== NDUFA13 (NADH dehydrogenase [ubiquinone] 1 alpha subcomplex subunit 13), Felis catus ==

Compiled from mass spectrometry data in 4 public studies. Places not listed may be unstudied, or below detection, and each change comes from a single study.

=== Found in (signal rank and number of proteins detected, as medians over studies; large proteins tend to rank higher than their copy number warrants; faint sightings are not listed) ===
  skeletal muscle  #240 of 2100 (1 study)
  heart  #180 of 530 (1 study)
  oocytes  #1500 of 3200 (1 study)
  renal medulla  #1500 of 2400 (1 study)
  renal cortex  #1500 of 2600 (1 study)